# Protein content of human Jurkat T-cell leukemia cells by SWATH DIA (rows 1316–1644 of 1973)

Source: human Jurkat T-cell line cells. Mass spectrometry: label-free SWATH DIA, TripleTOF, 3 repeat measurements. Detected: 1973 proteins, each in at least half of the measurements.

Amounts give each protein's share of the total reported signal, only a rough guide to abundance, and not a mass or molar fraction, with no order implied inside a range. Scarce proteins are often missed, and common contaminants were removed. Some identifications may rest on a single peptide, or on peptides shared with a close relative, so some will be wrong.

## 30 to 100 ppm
Short-chain specific acyl-CoA dehydrogenase, mitochondrial (ACADS); Very long-chain specific acyl-CoA dehydrogenase, mitochondrial (ACADVL); Adipose-secreted signaling protein (ADISSP); Mitochondrial inner membrane m-AAA protease component AFG3L2 (AFG3L2); S-adenosylhomocysteine hydrolase-like protein 1 (AHCYL1); Aminoacyl tRNA synthase complex-interacting multifunctional protein 1 (AIMP1); Aldehyde dehydrogenase family 16 member A1 (ALDH16A1); Ankyrin repeat and MYND domain-containing protein 2 (ANKMY2); tRNA endonuclease ANKZF1 (ANKZF1); Annexin A7 (ANXA7); AP-1 complex subunit mu-1 (AP1M1); AP-2 complex subunit alpha-1 (AP2A1); MICOS complex subunit MIC27 (APOOL); ADP-ribosylation factor 5 (ARF5); ADP-ribosylation factor GTPase-activating protein 2 (ARFGAP2); AT-rich interactive domain-containing protein 1A (ARID1A); Actin-related protein 2/3 complex subunit 2 (ARPC2); Histone chaperone ASF1A (ASF1A); ATPase family AAA domain-containing protein 3A (ATAD3A).
Bifunctional purine biosynthesis protein ATIC (ATIC); Endoplasmic reticulum transmembrane helix translocase (ATP13A1); Sodium/potassium-transporting ATPase subunit beta-3 (ATP1B3); V-type proton ATPase subunit B, brain isoform (ATP6V1B2); V-type proton ATPase subunit G 1 (ATP6V1G1); Large proline-rich protein BAG6 (BAG6); Branched-chain-amino-acid aminotransferase, cytosolic (BCAT1); Uncharacterized protein C11orf98 (C11orf98); Caspase-3 (CASP3); Coiled-coil domain-containing protein 22 (CCDC22); Thyroid transcription factor 1-associated protein 26 (CCDC59); G2/mitotic-specific cyclin-B1 (CCNB1); T-cell-specific surface glycoprotein CD28 (CD28); T-cell surface glycoprotein CD3 delta chain (CD3D); CD48 antigen (CD48); Parafibromin (CDC73); Centromere protein V (CENPV); Centrosomal protein of 135 kDa (CEP135); MICOS complex subunit MIC25 (CHCHD6).
Serine/threonine-protein kinase Chk1 (CHEK1); Cytoskeleton-associated protein 2 (CKAP2); Cytoskeleton-associated protein 5 (CKAP5); COX assembly mitochondrial protein homolog (CMC1); Coatomer subunit beta (COPB1); Coronin-1C (CORO1C); Cleavage and polyadenylation specificity factor subunit 3 (CPSF3); Carnitine O-palmitoyltransferase 2, mitochondrial (CPT2); Cysteine-rich protein 1 (CRIP1); Crooked neck-like protein 1 (CRNKL1); Beta/gamma crystallin domain-containing protein 1 (CRYBG1); Casein kinase II subunit alpha (CSNK2A1); Casein kinase II subunit alpha' (CSNK2A2); Cleavage stimulation factor subunit 2 tau variant (CSTF2T); NADH-cytochrome b5 reductase 3 (CYB5R3); Lipoamide acyltransferase component of branched-chain alpha-keto acid dehydrogenase complex, mitochondrial (DBT); Dephospho-CoA kinase domain-containing protein (DCAKD); Deoxycytidine kinase (DCK); Dynactin subunit 4 (DCTN4).
Dynactin subunit 5 (DCTN5); Putative hydrolase DDAH2 (DDAH2); DNA damage-binding protein 1 (DDB1); DDRGK domain-containing protein 1 (DDRGK1); Probable ATP-dependent RNA helicase DDX20 (DDX20); Desumoylating isopeptidase 1 (DESI1); Delta(24)-sterol reductase (DHCR24); Dehydrogenase/reductase SDR family member 7 (DHRS7); ATP-dependent RNA helicase DHX29 (DHX29); DnaJ homolog subfamily C member 11 (DNAJC11); DnaJ homolog subfamily C member 2 (DNAJC2); Dr1-associated corepressor (DRAP1); Developmentally-regulated GTP-binding protein 2 (DRG2); Kinetochore-associated protein DSN1 homolog (DSN1); Cytoplasmic dynein 1 intermediate chain 2 (DYNC1I2); Dynein light chain 1, cytoplasmic (DYNLL1); Elongation factor 1-alpha 2 (EEF1A2); Elongation factor-like GTPase 1 (EFL1); Interferon-induced, double-stranded RNA-activated protein kinase (EIF2AK2).
Translation initiation factor eIF2B subunit alpha (EIF2B1); Eukaryotic translation initiation factor 4 gamma 2 (EIF4G2); Ribosomal RNA small subunit methyltransferase NEP1 (EMG1); Protein 4.1 (EPB41); Mammalian ependymin-related protein 1 (EPDR1); Erlin-1 (ERLIN1); Ethanolamine kinase 1 (ETNK1); Exosome complex component RRP4 (EXOSC2); Exosome complex component RRP46 (EXOSC5); Exosome complex component MTR3 (EXOSC6); Exosome complex component RRP43 (EXOSC8); Acyl-CoA 6-desaturase (FADS2); Protein FAM162A (FAM162A); Protein FAM3C (FAM3C); Phenylalanine--tRNA ligase alpha subunit (FARSA); FAST kinase domain-containing protein 2, mitochondrial (FASTKD2); rRNA 2'-O-methyltransferase fibrillarin (FBL); Pre-mRNA 3'-end-processing factor FIP1 (FIP1L1); Protein flightless-1 homolog (FLII).
Flotillin-1 (FLOT1); 40S small subunit processome assembly factor 1 (FSAF1); Ras GTPase-activating protein-binding protein 2 (G3BP2); Glucose-6-phosphate 1-dehydrogenase (G6PD); 1,4-alpha-glucan-branching enzyme (GBE1); Glutamate--cysteine ligase catalytic subunit (GCLC); Gamma-glutamyl hydrolase (GGH); GTPase IMAP family member 4 (GIMAP4); Golgi apparatus protein 1 (GLG1); Mannose-1-phosphate guanylyltransferase regulatory subunit alpha (GMPPA); GMP synthase [glutamine-hydrolyzing] (GMPS); Bifunctional UDP-N-acetylglucosamine 2-epimerase/N-acetylmannosamine kinase (GNE); Glucosamine 6-phosphate N-acetyltransferase (GNPNAT1); GPALPP motifs-containing protein 1 (GPALPP1); Glyoxylate reductase/hydroxypyruvate reductase (GRHPR); Glutathione S-transferase Mu 3 (GSTM3); Transcription initiation factor IIB (GTF2B); General transcription factor 3C polypeptide 3 (GTF3C3); Glycogen [starch] synthase, muscle (GYS1).
Histone acetyltransferase type B catalytic subunit (HAT1); HBS1-like protein (HBS1L); Haloacid dehalogenase-like hydrolase domain-containing protein 2 (HDHD2); Heme-binding protein 2 (HEBP2); Beta-hexosaminidase subunit alpha (HEXA); 3-hydroxyisobutyryl-CoA hydrolase, mitochondrial (HIBCH); Adenosine 5'-monophosphoramidase HINT2 (HINT2); Hexokinase-1 (HK1); Hexokinase HKDC1 (HKDC1); Signal peptide peptidase (HM13); Abasic site processing protein HMCES (HMCES); High mobility group protein 20A (HMG20A); Heat shock 70 kDa protein 14 (HSPA14); Heat shock 70 kDa protein 4 (HSPA4); Heat shock 70 kDa protein 4L (HSPA4L); Huntingtin-interacting protein K (HYPK); Insulin-like growth factor 2 mRNA-binding protein 2 (IGF2BP2); Immunoglobulin superfamily member 8 (IGSF8); Interleukin enhancer-binding factor 2 (ILF2).
Importin-4 (IPO4); Interferon regulatory factor 2-binding protein 2 (IRF2BP2); Pre-mRNA-splicing factor ISY1 homolog (ISY1); Jupiter microtubule associated homolog 1 (JPT1); Lysine--tRNA ligase (KARS1); Kinesin-like protein KIF2A (KIF2A); Small kinetochore-associated protein (KNSTRN); Importin subunit alpha-5 (KPNA1); Importin subunit alpha-4 (KPNA3); Kynurenine--oxoglutarate transaminase 3 (KYAT3); DNA ligase 3 (LIG3); Leucyl-cystinyl aminopeptidase (LNPEP); DISP complex protein LRCH3 (LRCH3); U6 snRNA-associated Sm-like protein LSm2 (LSM2); Leukotriene A-4 hydrolase (LTA4H); Putative RNA-binding protein Luc7-like 2 (LUC7L2); Luc7-like protein 3 (LUC7L3); Lysophospholipase-like protein 1 (LYPLAL1); Microtubule-associated protein 1S (MAP1S).
Mitogen-activated protein kinase kinase kinase kinase 4 (MAP4K4); MAP7 domain-containing protein 1 (MAP7D1); Mitogen-activated protein kinase 14 (MAPK14); Myc-associated zinc finger protein (MAZ); Methyl-CpG-binding domain protein 2 (MBD2); Malonyl-CoA-acyl carrier protein transacylase, mitochondrial (MCAT); Mediator of DNA damage checkpoint protein 1 (MDC1); Mediator of RNA polymerase II transcription subunit 18 (MED18); CDK-activating kinase assembly factor MAT1 (MNAT1); Molybdopterin synthase catalytic subunit (MOCS2); Large ribosomal subunit protein uL11m (MRPL11); Large ribosomal subunit protein mL38 (MRPL38); Large ribosomal subunit protein mL46 (MRPL46); Large ribosomal subunit protein mL66 (MRPS18A); Small ribosomal subunit protein mS40 (MRPS18B); Small ribosomal subunit protein mS35 (MRPS35); Small ribosomal subunit protein uS5m (MRPS5); Small ribosomal subunit protein bS6m (MRPS6); Cytochrome c oxidase subunit 2 (MT-CO2).
Myeloid differentiation primary response protein MyD88 (MYD88); SOSS complex subunit B1 (NABP2); NEDD8-activating enzyme E1 regulatory subunit (NAE1); Nuclear cap-binding protein subunit 3 (NCBP3); NADH dehydrogenase [ubiquinone] 1 alpha subcomplex subunit 13 (NDUFA13); NADH dehydrogenase [ubiquinone] 1 alpha subcomplex subunit 2 (NDUFA2); NADH dehydrogenase [ubiquinone] 1 alpha subcomplex assembly factor 2 (NDUFAF2); NADH dehydrogenase [ubiquinone] 1 alpha subcomplex assembly factor 4 (NDUFAF4); Negative elongation factor B (NELFB); Ribosome quality control complex subunit NEMF (NEMF); Nestin (NES); Neuroguidin (NGDN); NIF3-like protein 1 (NIF3L1); Nuclear protein localization protein 4 homolog (NPLOC4); ADP-ribose pyrophosphatase, mitochondrial (NUDT9); FMR1-interacting protein NUFIP2 (NUFIP2); Nucleoporin NUP35 (NUP35); Nuclear pore complex protein Nup93 (NUP93); Obg-like ATPase 1 (OLA1).
Polyadenylate-binding protein 1 (PABPC1); Lymphokine-activated killer T-cell-originated protein kinase (PBK); Choline-phosphate cytidylyltransferase A (PCYT1A); Programmed cell death protein 4 (PDCD4); Peflin (PEF1); ATP-dependent 6-phosphofructokinase, liver type (PFKL); Phosphorylated adapter RNA export protein (PHAX); Polyhomeotic-like protein 2 (PHC2); PHD finger protein 6 (PHF6); Phosphatidylinositol-binding clathrin assembly protein (PICALM); Phosphatidylinositol transfer protein beta isoform (PITPNB); Serine/threonine-protein kinase N1 (PKN1); Polyamine-modulated factor 1 (PMF1); Protein PML (PML); Pogo transposable element with ZNF domain (POGZ); DNA polymerase alpha catalytic subunit (POLA1); DNA polymerase delta subunit 3 (POLD3); DNA-directed RNA polymerase II subunit RPB1 (POLR2A); DNA-directed RNA polymerase II subunit RPB3 (POLR2C).
Peptidyl-prolyl cis-trans isomerase G (PPIG); Protein phosphatase 1H (PPM1H); Serine/threonine-protein phosphatase PP1-gamma catalytic subunit (PPP1CC); Serine/threonine-protein phosphatase 2A 56 kDa regulatory subunit delta isoform (PPP2R5D); Serine/threonine-protein phosphatase 4 regulatory subunit 2 (PPP4R2); Serine/threonine-protein phosphatase 4 regulatory subunit 3A (PPP4R3A); Protein PRRC2A (PRRC2A); 26S proteasome non-ATPase regulatory subunit 7 (PSMD7); Proteasome assembly chaperone 3 (PSMG3); Polypyrimidine tract-binding protein 3 (PTBP3); Protein tyrosine phosphatase receptor type C-associated protein (PTPRCAP); Peptidyl-tRNA hydrolase 2, mitochondrial (PTRH2); Transcriptional regulator QRICH1 (QRICH1); E3 ubiquitin-protein ligase RAD18 (RAD18); DNA repair protein RAD50 (RAD50); Ribonucleoprotein PTB-binding 1 (RAVER1); RNA-binding protein 12B (RBM12B); RNA-binding protein 39 (RBM39); RalBP1-associated Eps domain-containing protein 1 (REPS1).
Ribonuclease H2 subunit C (RNASEH2C); E3 ubiquitin-protein ligase RNF213 (RNF213); E3 ubiquitin-protein ligase BRE1B (RNF40); Replication protein A 14 kDa subunit (RPA3); Large ribosomal subunit protein eL19 (RPL19); Regulation of nuclear pre-mRNA domain-containing protein 1A (RPRD1A); Ribosomal RNA processing protein 1 homolog A (RRP1); Ribosome biogenesis regulatory protein homolog (RRS1); Ribosomal L1 domain-containing protein 1 (RSL1D1); Sterile alpha motif domain-containing protein 1 (SAMD1); Spliceosome associated factor 3, U4/U6 recycling protein (SART3); Ribosome maturation protein SBDS (SBDS); Myotubularin-related protein 5 (SBF1); Sec1 family domain-containing protein 1 (SCFD1); Protein SEC13 homolog (SEC13); Protein sel-1 homolog 1 (SEL1L); L-selectin (SELL); Selenide, water dikinase 1 (SEPHS1); Septin-11 (SEPTIN11).
Paired amphipathic helix protein Sin3a (SIN3A); Homeobox protein SIX6 (SIX6); Neutral amino acid transporter B(0) (SLC1A5); Tricarboxylate transport protein, mitochondrial (SLC25A1); Mitochondrial glutamate carrier 1 (SLC25A22); Zinc transporter SLC39A7 (SLC39A7); SWI/SNF-related matrix-associated actin-dependent regulator of chromatin subfamily A member 5 (SMARCA5); Nonsense-mediated mRNA decay factor SMG9 (SMG9); Staphylococcal nuclease domain-containing protein 1 (SND1); Small nuclear ribonucleoprotein F (SNRPF); Superoxide dismutase [Mn], mitochondrial (SOD2); Transcription factor Sp1 (SP1); Transcription factor Sp3 (SP3); Sulfide:quinone oxidoreductase, mitochondrial (SQOR); Signal recognition particle 19 kDa protein (SRP19); SRSF protein kinase 2 (SRPK2); Signal recognition particle receptor subunit alpha (SRPRA); Translocon-associated protein subunit delta (SSR4); Cohesin subunit SA-2 (STAG2).
Signal transducer and activator of transcription 5A (STAT5A); Double-stranded RNA-binding protein Staufen homolog 1 (STAU1); Striatin-3 (STRN3); Surfeit locus protein 4 (SURF4); Polycomb protein SUZ12 (SUZ12); Symplekin (SYMPK); Tapasin (TAPBP); Deoxyribonuclease TATDN1 (TATDN1); Deoxyribonuclease TATDN3 (TATDN3); TBC1 domain family member 5 (TBC1D5); Tubulin-specific chaperone E (TBCE); F-box-like/WD repeat-containing protein TBL1XR1 (TBL1XR1); Transcription factor 12 (TCF12); Tyrosyl-DNA phosphodiesterase 1 (TDP1); Protein THEMIS (THEMIS); THO complex subunit 6 (THOC6); Transmembrane emp24 domain-containing protein 3 (TMED3); Transmembrane protein 205 (TMEM205); Tropomodulin-1 (TMOD1).
Transportin-3 (TNPO3); Mitochondrial import receptor subunit TOM40 homolog (TOMM40); Targeting protein for Xklp2 (TPX2); Trafficking protein particle complex subunit 3 (TRAPPC3); Trafficking protein particle complex subunit 4 (TRAPPC4); Pachytene checkpoint protein 2 homolog (TRIP13); tRNA (guanine(37)-N(1))-methyltransferase (TRMT5); Translin-associated protein X (TSNAX); Tetratricopeptide repeat protein 4 (TTC4); Tubulin alpha-4A chain (TUBA4A); Ubiquitin-like modifier-activating enzyme 5 (UBA5); Ubiquitin-associated protein 2 (UBAP2); E3 ubiquitin-protein ligase UBR4 (UBR4); Ubiquitin carboxyl-terminal hydrolase isozyme L5 (UCHL5); E3 UFM1-protein ligase 1 (UFL1); E3 ubiquitin-protein ligase UHRF1 (UHRF1); E3 ubiquitin-protein ligase UHRF2 (UHRF2); Protein unc-119 homolog B (UNC119B); Cytochrome b-c1 complex subunit 1, mitochondrial (UQCRC1).
Cytochrome b-c1 complex subunit 2, mitochondrial (UQCRC2); Ubiquitin carboxyl-terminal hydrolase 47 (USP47); U3 small nucleolar RNA-associated protein 14 homolog A (UTP14A); Something about silencing protein 10 (UTP3); Vesicle-associated membrane protein-associated protein B/C (VAPB); Proto-oncogene vav (VAV1); Non-selective voltage-gated ion channel VDAC2 (VDAC2); Vacuolar protein sorting-associated protein 26A (VPS26A); Tryptophan--tRNA ligase, cytoplasmic (WARS1); WW domain-binding protein 4 (WBP4); WD repeat-containing protein 55 (WDR55); Serine/threonine-protein kinase WNK1 (WNK1); Pre-mRNA-splicing regulator WTAP (WTAP); Exportin-7 (XPO7); DNA repair protein XRCC4 (XRCC4); YTH domain-containing family protein 1 (YTHDF1); Zinc finger CCCH domain-containing protein 4 (ZC3H4); Zinc finger CCCH domain-containing protein 8 (ZC3H8); AN1-type zinc finger protein 1 (ZFAND1).
Zinc finger protein 22 (ZNF22); DBIRD complex subunit ZNF326 (ZNF326); Zinc finger protein 428 (ZNF428); Cytoplasmic 60S subunit biogenesis factor ZNF622 (ZNF622); Zinc finger protein 638 (ZNF638); Outer kinetochore KNL1 complex subunit ZWINT (ZWINT).